**VIT_18s0001g09400 Cytochrome B5 isoform D, Vitis vinifera**

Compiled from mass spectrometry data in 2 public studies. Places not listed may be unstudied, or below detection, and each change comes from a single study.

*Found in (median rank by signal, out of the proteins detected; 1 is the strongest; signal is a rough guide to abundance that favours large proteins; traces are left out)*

• leaf petiole	rank 370 of 3900 (1 study)
• leaf petiole (Vitis vinifera with Grapevine red blotch virus)	rank 430 of 4000 (1 study)
• berry skin (Vitis vinifera with Vitis berlandieri with Vitis riparia)	rank 520 of 1000 (1 study)
• berry skin	rank 610 of 940 (1 study)